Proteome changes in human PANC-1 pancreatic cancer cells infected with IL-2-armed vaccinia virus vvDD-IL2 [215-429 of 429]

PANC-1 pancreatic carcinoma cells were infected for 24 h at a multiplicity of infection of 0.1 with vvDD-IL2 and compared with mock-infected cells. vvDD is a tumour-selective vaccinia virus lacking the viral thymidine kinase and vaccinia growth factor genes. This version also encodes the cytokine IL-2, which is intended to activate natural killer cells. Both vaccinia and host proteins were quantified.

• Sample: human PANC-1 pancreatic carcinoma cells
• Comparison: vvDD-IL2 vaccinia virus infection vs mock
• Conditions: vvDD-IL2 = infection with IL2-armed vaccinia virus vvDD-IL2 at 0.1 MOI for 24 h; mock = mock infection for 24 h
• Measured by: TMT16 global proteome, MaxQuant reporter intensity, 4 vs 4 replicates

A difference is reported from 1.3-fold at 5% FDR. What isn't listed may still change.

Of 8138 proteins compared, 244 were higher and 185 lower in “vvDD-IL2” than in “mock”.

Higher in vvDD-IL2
• OPG063 Poly(A) polymerase catalytic subunit from Vaccinia virus [3.9×]
• OPG124 mRNA-capping enzyme regulatory subunit OPG124 from Vaccinia virus [3.9×]
• OPG109 RNA polymerase-associated transcription-specificity factor RAP94 from Vaccinia virus [3.8×]
• OPG176 Protein OPG176 from Vaccinia virus [3.8×]
• OPG118 Early transcription factor 70 kDa subunit from Vaccinia virus [3.7×]
• OPG085 Metalloendopeptidase OPG085 from Vaccinia virus [3.7×]
• OPG036 Protein OPG036 from Vaccinia virus [3.7×]
• OPG114 Core protein OPG114 from Vaccinia virus [3.6×]
• OPG068 Protein OPG068 from Vaccinia virus [3.6×]
• OPG102 Cap-specific mRNA (nucleoside-2'-O-)-methyltransferase from Vaccinia virus [3.6×]
• OPG148 DNA polymerase processivity factor component OPG148 from Vaccinia virus [3.6×]
• OPG049 Protein OPG049 from Vaccinia virus [3.6×]
• OPG123 Nucleoside triphosphatase I from Vaccinia virus [3.5×]
• OPG159 Protein OPG159 from Vaccinia virus [3.5×]
• OPG044 Protein K7 from Vaccinia virus [3.5×]
• OPG198 Pseudokinase OPG198 from Vaccinia virus [3.4×]
• OPG104 Protein OPG104 from Vaccinia virus [3.4×]
• OPG062 Phosphoprotein OPG062 from Vaccinia virus [3.4×]
• OPG067 Protein OPG067 from Vaccinia virus [3.4×]
• OPG070 Protein OPG070 from Vaccinia virus [3.4×]
• OPG091 Protein OPG091 from Vaccinia virus [3.4×]
• OPG208 Serine proteinase inhibitor 1 from Vaccinia virus [3.4×]
• VACWR010 Protein C10 from Vaccinia virus [3.4×]
• OPG130 39kDa core protein OPG130 from Vaccinia virus [3.3×]
• OPG192 Protein OPG192 from Vaccinia virus [3.3×]
• OPG165 Protein OPG165 from Vaccinia virus [3.3×]
• OPG080 Ribonucleoside-diphosphate reductase large subunit from Vaccinia virus [3.3×]
• OPG086 Entry-fusion complex protein OPG086 from Vaccinia virus [3.2×]
• OPG061 Protein OPG061 from Vaccinia virus [3.2×]
• VACWR173 Protein A47 from Vaccinia virus [3.2×]
• OPG090 DNA-directed RNA polymerase 7 kDa subunit from Vaccinia virus [3.2×]
• OPG197 Protein OPG197 from Vaccinia virus [3.2×]
• OPG174 3 beta-hydroxysteroid dehydrogenase/Delta 5-->4-isomerase from Vaccinia virus [3.2×]
• OPG052 Protein OPG052 from Vaccinia virus [3.1×]
• OPG093 Late transcription factor 1 from Vaccinia virus [3.1×]
• OPG138 25 kDa core protein OPG138 from Vaccinia virus [3.1×]
• OPG133 Early transcription factor 82 kDa subunit from Vaccinia virus [2.9×]
• OPG099 Entry-fusion complex associated protein OPG095 from Vaccinia virus [2.9×]
• OPG047 Immune evasion protein OPG047 from Vaccinia virus [2.9×]
• OPG142 Core protein OPG142 from Vaccinia virus [2.8×]
• OPG161 Protein OPG161 from Vaccinia virus [2.8×]
• OPG164 Protein OPG164 from Vaccinia virus [2.8×]
• OPG149 Resolvase OPG149 from Vaccinia virus [2.7×]
• OPG115 Core protein OPG115 from Vaccinia virus [2.7×]
• OPG111 DNA topoisomerase 1B from Vaccinia virus [2.7×]
• OPG069 Protein OPG069 from Vaccinia virus [2.6×]
• VACWR034 Protein K3 from Vaccinia virus [2.6×]
• VACWR198 Protein B17 from Vaccinia virus [2.5×]
• OPG110 Late transcription elongation factor OPG110 from Vaccinia virus [2.4×]
• OPG060 Protein OPG060 from Vaccinia virus [2.4×]
• OPG191 Protein OPG191 from Vaccinia virus [2.4×]
• OPG045 Apoptosis regulator OPG045 from Vaccinia virus [2.3×]
• OPG143 Virion membrane protein OPG143 from Vaccinia virus [2.2×]
• OPG175 Cu-Zn superoxide dismutase-like protein OPG175 from Vaccinia virus [2.2×]
• OPG188 Poxin from Vaccinia virus [2.2×]
• CCDC168 Leucine-rich repeat transmembrane protein CCDC168 from Homo sapiens [2.1×]
• A37.5 Uncharacterized protein A37.5 from Vaccinia virus [1.9×]
• PLEKHA4 Pleckstrin homology domain-containing family A member 4 from Homo sapiens [1.9×]
• TNC Tenascin from Homo sapiens [1.8×]
• INVS Inversin from Homo sapiens [1.7×]
• EBPL Emopamil-binding protein-like from Homo sapiens [1.7×]
• SERPINF1 Pigment epithelium-derived factor from Homo sapiens [1.7×]
• EPS15 Epidermal growth factor receptor substrate 15 from Homo sapiens [1.7×]
• MIB2 E3 ubiquitin-protein ligase MIB2 from Homo sapiens [1.6×]
• MED28 Mediator of RNA polymerase II transcription subunit 28 from Homo sapiens [1.6×]
• PGRMC1 Membrane-associated progesterone receptor component 1 from Homo sapiens [1.5×]
• C18orf32 UPF0729 protein C18orf32 from Homo sapiens [1.5×]
• HMGA1 High mobility group protein HMG-I/HMG-Y from Homo sapiens [1.5×]
• SUOX Sulfite oxidase, mitochondrial from Homo sapiens [1.5×]
• TTF2 Transcription termination factor 2 from Homo sapiens [1.5×]
• PITPNB Phosphatidylinositol transfer protein beta isoform from Homo sapiens [1.5×]
• ANKRD26 Ankyrin repeat domain-containing protein 26 from Homo sapiens [1.5×]
• REEP5 Receptor expression-enhancing protein 5 from Homo sapiens [1.5×]
• TFE3 Transcription factor E3 from Homo sapiens [1.5×]
• TNFRSF10D Tumor necrosis factor receptor superfamily member 10D from Homo sapiens [1.5×]
• SLC30A7 Zinc transporter 7 from Homo sapiens [1.5×]
• CLK1 Dual specificity protein kinase CLK1 from Homo sapiens [1.5×]
• TOMM5 Mitochondrial import receptor subunit TOM5 homolog from Homo sapiens [1.5×]
• SUGCT Succinyl-CoA:glutarate CoA-transferase from Homo sapiens [1.5×]
• PHTF2 Protein PHTF2 from Homo sapiens [1.5×]
• MAFF Transcription factor MafF from Homo sapiens [1.5×]
• BNC2/BNC1 Zinc finger protein basonuclin-2 from Homo sapiens [1.5×]
• VCPIP1 Deubiquitinating protein VCPIP1 from Homo sapiens [1.5×]
• VRK1 Serine/threonine-protein kinase VRK1 from Homo sapiens [1.5×]
• ALDH1L2 Mitochondrial 10-formyltetrahydrofolate dehydrogenase from Homo sapiens [1.5×]
• ADIPOR2 Adiponectin receptor protein 2 from Homo sapiens [1.4×]
• CYB5R1 NADH-cytochrome b5 reductase 1 from Homo sapiens [1.4×]
• PGRMC2 Membrane-associated progesterone receptor component 2 from Homo sapiens [1.4×]
• SEC62 Translocation protein SEC62 from Homo sapiens [1.4×]
• RASSF1 Ras association domain-containing protein 1 from Homo sapiens [1.4×]
• MCEE Methylmalonyl-CoA epimerase, mitochondrial from Homo sapiens [1.4×]
• HKDC1 Hexokinase HKDC1 from Homo sapiens [1.4×]
• TDP1 Tyrosyl-DNA phosphodiesterase 1 from Homo sapiens [1.4×]
• ZNF250 Zinc finger protein 250 from Homo sapiens [1.4×]
• MRPL43 Large ribosomal subunit protein mL43 from Homo sapiens [1.4×]
• BRI3BP BRI3-binding protein from Homo sapiens [1.4×]
• BAD Bcl2-associated agonist of cell death from Homo sapiens [1.4×]
• SURF4 Surfeit locus protein 4 from Homo sapiens [1.4×]
• PCK2 Phosphoenolpyruvate carboxykinase [GTP], mitochondrial from Homo sapiens [1.4×]
• NDUFAF2 NADH dehydrogenase [ubiquinone] 1 alpha subcomplex assembly factor 2 from Homo sapiens [1.4×]
• EMC9 ER membrane protein complex subunit 9 from Homo sapiens [1.4×]
• MGST1 Microsomal glutathione S-transferase 1 from Homo sapiens [1.4×]
• HMGN2 Non-histone chromosomal protein HMG-17 from Homo sapiens [1.4×]
• ITGB3BP Centromere protein R from Homo sapiens [1.4×]
• OSGEPL1 tRNA N6-adenosine threonylcarbamoyltransferase, mitochondrial from Homo sapiens [1.4×]
• CEP120 Centrosomal protein of 120 kDa from Homo sapiens [1.4×]
• DNAJB4 DnaJ homolog subfamily B member 4 from Homo sapiens [1.4×]
• APOOL MICOS complex subunit MIC27 from Homo sapiens [1.4×]
• NDUFAB1 Acyl carrier protein, mitochondrial from Homo sapiens [1.4×]
• HSD17B8 (3R)-3-hydroxyacyl-CoA dehydrogenase from Homo sapiens [1.4×]
• UGT8 2-hydroxyacylsphingosine 1-beta-galactosyltransferase from Homo sapiens [1.3×]
• NFATC2 Nuclear factor of activated T-cells, cytoplasmic 2 from Homo sapiens [1.3×]
• PKD2 Polycystin-2 from Homo sapiens [1.3×]
• PTGER4 Prostaglandin E2 receptor EP4 subtype from Homo sapiens [1.3×]
• NUP58 Nucleoporin p58/p45 from Homo sapiens [1.3×]
• JUN Transcription factor Jun from Homo sapiens [1.3×]
• SFT2D3 Vesicle transport protein SFT2C from Homo sapiens [1.3×]
• MTRFR Mitochondrial translation release factor in rescue from Homo sapiens [1.3×]
• GRIN2D Glutamate receptor ionotropic, NMDA 2D from Homo sapiens [1.3×]
• FBXO38 F-box only protein 38 from Homo sapiens [1.3×]
• MTERF1 Transcription termination factor 1, mitochondrial from Homo sapiens [1.3×]
• FCHO2 F-BAR domain only protein 2 from Homo sapiens [1.3×]
• ARMC10 Armadillo repeat-containing protein 10 from Homo sapiens [1.3×]
• RNF135 E3 ubiquitin-protein ligase RNF135 from Homo sapiens [1.3×]
• TCOF1 Treacle protein from Homo sapiens [1.3×]
• AK2 Adenylate kinase 2, mitochondrial from Homo sapiens [1.3×]
• CCAR1 Cell division cycle and apoptosis regulator protein 1 from Homo sapiens [1.3×]
• H2BC14 Histone H2B type 1-M from Homo sapiens [1.3×]
• CD2BP2 CD2 antigen cytoplasmic tail-binding protein 2 from Homo sapiens [1.3×]
• YY1 Transcriptional repressor protein YY1 from Homo sapiens [1.3×]
• ENTPD4 Ectonucleoside triphosphate diphosphohydrolase 4 from Homo sapiens [1.3×]
• CERS6 Ceramide synthase 6 from Homo sapiens [1.3×]
• UQCC4 Ubiquinol-cytochrome c reductase complex assembly factor 4 from Homo sapiens [1.3×]
• LRRC59 Leucine-rich repeat-containing protein 59 from Homo sapiens [1.3×]
• VAPB Vesicle-associated membrane protein-associated protein B/C from Homo sapiens [1.3×]
• SMPD2 Sphingomyelin phosphodiesterase 2 from Homo sapiens [1.3×]
• ATL1 Atlastin-1 from Homo sapiens [1.3×]

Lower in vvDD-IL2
• SSNA1 Microtubule nucleation factor SSNA1 [1.4×]
• TPP2 Tripeptidyl-peptidase 2 [1.4×]
• ECT2 Protein ECT2 [1.4×]
• RNF5 E3 ubiquitin-protein ligase RNF5 [1.4×]
• NCOA4 Nuclear receptor coactivator 4 [1.4×]
• PRNP Major prion protein [1.4×]
• PHLDA1 Pleckstrin homology-like domain family A member 1 [1.4×]
• DENND6A Protein DENND6A [1.4×]
• SDC1 Syndecan-1 [1.4×]
• AGFG2 Arf-GAP domain and FG repeat-containing protein 2 [1.4×]
• SOX13 Transcription factor SOX-13 [1.4×]
• TUBGCP2 Gamma-tubulin complex component 2 [1.4×]
• PJA2 E3 ubiquitin-protein ligase Praja-2 [1.4×]
• SKP2 S-phase kinase-associated protein 2 [1.4×]
• TNFRSF1A Tumor necrosis factor receptor superfamily member 1A [1.4×]
• MLPH Melanophilin [1.4×]
• CCT8 T-complex protein 1 subunit theta [1.4×]
• MFN2 Mitofusin-2 [1.4×]
• NOSIP Nitric oxide synthase-interacting protein [1.4×]
• SUMO3 Small ubiquitin-related modifier 3 [1.4×]
• FBXO22 F-box only protein 22 [1.4×]
• ANKFY1 Rabankyrin-5 [1.4×]
• GPATCH2L G patch domain-containing protein 2-like [1.4×]
• NUSAP1 Nucleolar and spindle-associated protein 1 [1.4×]
• MARK4 MAP/microtubule affinity-regulating kinase 4 [1.4×]
• VPS35L VPS35 endosomal protein-sorting factor-like [1.4×]
• CDC25C M-phase inducer phosphatase 3 [1.4×]
• ATAD2 ATPase family AAA domain-containing protein 2 [1.4×]
• HPS3 BLOC-2 complex member HPS3 [1.4×]
• WASHC5 WASH complex subunit 5 [1.4×]
• GATA2 Endothelial transcription factor GATA-2 [1.4×]
• SCUBE3 Signal peptide, CUB and EGF-like domain-containing protein 3 [1.4×]
• TUFT1 Tuftelin [1.4×]
• CLSTN1 Calsyntenin-1 [1.4×]
• SEMA3C Semaphorin-3C [1.4×]
• DSP Desmoplakin [1.4×]
• ZFP36L2 mRNA decay activator protein ZFP36L2 [1.4×]
• FASN Fatty acid synthase [1.4×]
• GOLPH3L Golgi phosphoprotein 3-like [1.3×]
• RBM18 Probable RNA-binding protein 18 [1.3×]
• NPB Neuropeptide B [1.3×]
• ECD Protein ecdysoneless homolog [1.3×]
• BCL3 B-cell lymphoma 3 protein [1.3×]
• USP54 Ubiquitin carboxyl-terminal hydrolase 54 [1.3×]
• HDLBP Vigilin [1.3×]
• MTOR Serine/threonine-protein kinase mTOR [1.3×]
• PTTG1/PTTG2 Securin [1.3×]
• WASHC4 WASH complex subunit 4 [1.3×]
• NQO1 NAD(P)H dehydrogenase [quinone] 1 [1.3×]
• CDK4 Cyclin-dependent kinase 4 [1.3×]
• TCEAL4 Transcription elongation factor A protein-like 4 [1.3×]
• CDR2 Cerebellar degeneration-related protein 2 [1.3×]
• RPS6KC1 Ribosomal protein S6 kinase delta-1 [1.3×]
• EIF4H Eukaryotic translation initiation factor 4H [1.3×]
• ARHGAP17 Rho GTPase-activating protein 17 [1.3×]
• MLLT11 Protein AF1q [1.3×]
• NOB1 RNA-binding protein NOB1 [1.3×]
• ARHGEF3 Rho guanine nucleotide exchange factor 3 [1.3×]
• KATNAL1 Katanin p60 ATPase-containing subunit A-like 1 [1.3×]
• EXOC4 Exocyst complex component 4 [1.3×]
• DCAF4 DDB1- and CUL4-associated factor 4 [1.3×]
• SRP9 Signal recognition particle 9 kDa protein [1.3×]
• NMI N-myc-interactor [1.3×]
• JAK1 Tyrosine-protein kinase JAK1 [1.3×]
• RHOBTB3 Rho-related BTB domain-containing protein 3 [1.3×]
• RHOB Rho-related GTP-binding protein RhoB [1.3×]
• TGFBI Transforming growth factor-beta-induced protein ig-h3 [1.3×]
• FAM53B Protein FAM53B [1.3×]
• THAP11 THAP domain-containing protein 11 [1.3×]
• SLC39A10 Zinc transporter ZIP10 [1.3×]
• ZXDC Zinc finger protein ZXDC [1.3×]
• PRPF18 Pre-mRNA-splicing factor 18 [1.3×]
• KLHL36 Kelch-like protein 36 [1.3×]
• APP Amyloid-beta precursor protein [1.3×]
• COPS5 COP9 signalosome complex subunit 5 [1.3×]
• CST3 Cystatin-C [1.3×]
• PCNA Proliferating cell nuclear antigen [1.3×]
• EEF1A1/EEF1A1P5 Elongation factor 1-alpha 1 [1.3×]